Macaca mulatta CPXM2, Inactive carboxypeptidase-like protein X2

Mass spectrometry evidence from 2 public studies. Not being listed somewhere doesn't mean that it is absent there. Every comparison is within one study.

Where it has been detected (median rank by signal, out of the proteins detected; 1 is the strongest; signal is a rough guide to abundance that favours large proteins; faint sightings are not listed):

- aortic arch | no. 600 of 4800 (1 study)
- fallopian tube | no. 1400 of 6400 (1 study)
- ovary | no. 1200 of 4400 (1 study)
- femoral vein | no. 1100 of 3300 (1 study)
- femoral artery | no. 1200 of 3500 (1 study)
- facial skin | no. 1500 of 3400 (1 study)
- carotid artery | no. 1700 of 4500 (1 study)
- thyroid gland | no. 2000 of 5000 (1 study)
- duodenum | no. 2400 of 5900 (1 study)
- skin of back | no. 3300 of 5300 (1 study)
- kidney | no. 3900 of 5900 (1 study)
- adrenal gland | no. 4400 of 7100 (1 study)

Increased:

- gestation day 110 vs day 85, in albumin-depleted amniotic fluid from pregnant rhesus macaques: 2.2× (n=7)
- gestation day 135 vs day 85, in albumin-depleted amniotic fluid from pregnant rhesus macaques: 3.4× (n=7)